## Oryza sativa Uncharacterized protein (OsJ_00311)

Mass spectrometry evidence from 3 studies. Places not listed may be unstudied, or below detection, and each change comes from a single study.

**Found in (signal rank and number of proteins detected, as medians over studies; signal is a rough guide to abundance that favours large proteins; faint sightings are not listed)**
seed  #1200 of 6000 (1 study)
cultured cells  #950 of 1900 (1 study)

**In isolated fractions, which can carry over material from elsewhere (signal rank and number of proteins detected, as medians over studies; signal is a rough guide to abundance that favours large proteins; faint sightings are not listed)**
mature grain, starch granules  #270 of 1200 (1 study)